Title: At2g44790 (Uclacyanin-2) in Arabidopsis thaliana [O80517]

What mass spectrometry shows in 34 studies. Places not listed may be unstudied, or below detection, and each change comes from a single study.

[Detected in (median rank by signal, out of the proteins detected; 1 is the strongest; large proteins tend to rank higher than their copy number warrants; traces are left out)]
root [#140 of 4800 (7 studies, 14 to 270)]
seedling [#590 of 4300 (12 studies, middle half 390 to 1200)]
shoot [#1900 of 5300 (2 studies, 1200 to 2600)]
seed [#2000 of 4600 (2 studies, 990 to 3000)]
whole plant [#2200 of 4800 (4 studies, 1100 to 3600)]

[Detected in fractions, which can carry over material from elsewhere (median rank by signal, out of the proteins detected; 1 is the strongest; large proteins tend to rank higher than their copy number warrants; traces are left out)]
hypocotyl, membranes [#38 of 910 (1 study)]
root, plasma membrane [#130 of 4800 (1 study)]
seedling, culture medium [#86 of 950 (2 studies, 28 to 140)]
seedling, heat-stable proteome [#130 of 650 (1 study)]
seedling-fungus co-culture, culture medium (Arabidopsis thaliana with Trichoderma harzianum) [#160 of 560 (1 study)]
hypocotyl, cytosol [#370 of 2900 (1 study)]
leaf apoplast, apoplastic fluid [#300 of 1800 (1 study)]
leaf apoplast, apoplastic fluid (Arabidopsis thaliana with Albugo laibachii) [#360 of 2000 (1 study)]
leaf apoplast, apoplastic fluid (Arabidopsis thaliana with Albugo candida) [#450 of 2000 (1 study)]
leaf, apoplastic fluid [#370 of 1300 (1 study)]
cultured cells, clathrin-coated vesicles [#950 of 3400 (1 study)]

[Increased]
lhy cca1 mutant vs wild type, both at 15 min twilight [rosettes of Arabidopsis thaliana Col-0 plants grown in 12 h light/12 h dark]: 2.7x (n=4)
90 min twilight vs 0 min twilight in wild type [rosettes of Arabidopsis thaliana Col-0 plants grown in 12 h light/12 h dark]: 4.8x (n=4)
72 h vs 48 h after imbibition [seeds of Arabidopsis thaliana Col-0]: 4.6x (n=3)
bpg2 mutant with heterozygous uS10c deletion vs wild type [3-day-old Arabidopsis thaliana seedlings]: 1.6x (n=3)
lincomycin vs untreated, in Col-0 [6-day-old Arabidopsis thaliana Col-0 seedlings]: 2.7x (n=3)
lincomycin vs untreated, in gun1-102 mutant [6-day-old Arabidopsis thaliana gun1-102 mutant seedlings]: 2.1x (n=3)
nitrogen starvation vs control with nitrogen, in atg5 knockout [Arabidopsis thaliana plants]: 2.2x (n=4)
nitrogen starvation vs control with nitrogen, in atg7 knockout [Arabidopsis thaliana plants]: 1.9x (n=4)

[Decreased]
10 mM KNO3 vs 1 mM KNO3, in anac mutant [roots of 11-day-old Arabidopsis thaliana seedlings]: 1.6x (n=3)
imbibed (48 h) vs after-ripened seeds, monosomal fraction [seeds of Arabidopsis thaliana accession Cvi-0]: quantified only in Cvi AR mono (n=3)
48 h white light vs 0 h (etiolated) [whole seedlings of Arabidopsis thaliana Col-0 grown 3 days in the dark]: 1.6x (n=3)
72 h white light vs 0 h (etiolated) [whole seedlings of Arabidopsis thaliana Col-0 grown 3 days in the dark]: 1.8x (n=3)
96 h white light vs 0 h (etiolated) [whole seedlings of Arabidopsis thaliana Col-0 grown 3 days in the dark]: 2.1x (n=3)